# Ficolin-2 (FCN2), Sus scrofa

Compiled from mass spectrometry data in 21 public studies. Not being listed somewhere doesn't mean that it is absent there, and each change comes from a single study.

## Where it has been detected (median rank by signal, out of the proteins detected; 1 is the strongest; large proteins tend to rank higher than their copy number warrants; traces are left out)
feces (microbial community with Sus scrofa domesticus) — #24 of 160 (1 study)
blood plasma — #87 of 1000 (1 study)
lung — #430 of 6100 (1 study)
cecum — #380 of 3500 (1 study)
jejunum (Sus scrofa domesticus with Porcine epidemic diarrhea virus) — #230 of 1300 (1 study)
proximal colon — #510 of 3500 (1 study)
blood serum — #170 of 320 (1 study)
distal colon — #620 of 3200 (1 study)
jejunum — #400 of 1300 (1 study)
fermented sausage (Sus scrofa with Lactococcus lactis) — #510 of 1900 (1 study)
breast — #680 of 2200 (1 study)
endometrium — #1100 of 5100 (1 study)
ileum — #910 of 3300 (1 study)
lung upper lobe — #920 of 2900 (1 study)
cerebrospinal fluid — #470 of 740 (1 study)
right atrium — #1300 of 5200 (1 study)
lung lower lobe — #1000 of 3200 (1 study)
right ventricle — #1400 of 5000 (1 study)
left ventricle — #1500 of 5000 (1 study)
left atrium — #1600 of 5200 (1 study)
lung — #1800 of 4600 (1 study)
liver — #1800 of 3700 (2 studies, 1200 to 2300)
longissimus dorsi muscle — #2300 of 5100 (1 study)
pituitary gland — #3000 of 6400 (1 study)
pancreas — #4000 of 6900 (1 study)

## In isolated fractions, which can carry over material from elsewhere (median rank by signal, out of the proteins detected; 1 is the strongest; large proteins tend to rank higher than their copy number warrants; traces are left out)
blood serum, depleted of abundant proteins — #41 of 390 (1 study)
blood plasma, depleted of abundant proteins — #140 of 1100 (1 study)
artery, decellularized extracellular matrix — #700 of 2400 (1 study)

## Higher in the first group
PEDV infection vs uninfected control [jejunum of 7-day-old piglets]: 1.9-fold (n=7)
Duchenne muscular dystrophy model (DMD exon 52 deletion) vs wild type [skeletal muscle (tibialis cranialis) of 3.5-month-old pigs]: 3.6-fold (n=3)